== Drosophila melanogaster Uch – Ubiquitin carboxyl-terminal hydrolase [P35122] ==

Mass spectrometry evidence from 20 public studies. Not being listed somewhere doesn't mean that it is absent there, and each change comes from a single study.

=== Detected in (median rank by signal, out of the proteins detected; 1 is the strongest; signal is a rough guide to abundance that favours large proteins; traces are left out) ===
* testis  no. 36 of 5700 (1 study)
* embryo  no. 120 of 1600 (1 study)
* S2R+ cells  no. 220 of 4200 (1 study)
* preblastoderm embryo extract  no. 180 of 2500 (1 study)
* prepupa  no. 690 of 6900 (1 study)
* S2 cells (Drosophila melanogaster with Cricket paralysis virus)  no. 310 of 1400 (1 study)
* head  no. 600 of 4600 (4 studies, 320 to 1400)
* S2 cells  no. 340 of 1400 (1 study)
* whole body  no. 680 of 3100 (3 studies, 470 to 1200)
* flight muscle  no. 600 of 2200 (1 study)
* midgut  no. 640 of 1900 (2 studies, 610 to 670)
* larva  no. 1100 of 5100 (2 studies, 800 to 1400)
* male accessory gland  no. 710 of 1500 (1 study)

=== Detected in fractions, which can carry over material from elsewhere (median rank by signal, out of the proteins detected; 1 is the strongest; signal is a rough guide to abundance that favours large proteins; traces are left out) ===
* L2-4 cells, cytoplasm  no. 260 of 3300 (1 study)
* L2-4 cells, membranes  no. 360 of 3900 (1 study)
* Kc167 cells, nucleus  no. 440 of 3600 (1 study)
* L2-4 cells, soluble nuclear extract  no. 660 of 3800 (1 study)
* brain, mitochondria  no. 570 of 2000 (1 study)
* L2-4 cells, chromatin  no. 930 of 3400 (1 study)

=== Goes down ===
* heterozygous dilp1 mutation vs mtDNA mutator alone [whole third instar Drosophila melanogaster larvae]: 1.6-fold (n=4)